== OsJ_14735 – Uncharacterized protein in Oryza sativa [B9FF32] ==

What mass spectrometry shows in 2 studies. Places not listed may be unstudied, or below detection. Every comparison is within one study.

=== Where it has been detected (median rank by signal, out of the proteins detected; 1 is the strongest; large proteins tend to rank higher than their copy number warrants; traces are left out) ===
- leaf — rank 4300 of 7700 (2 studies, 3400 to 5100)
- seed — rank 4000 of 6000 (1 study)

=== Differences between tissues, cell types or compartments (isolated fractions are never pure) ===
- Oryza sativa | seed vs leaf | 1.6x lower (n=3)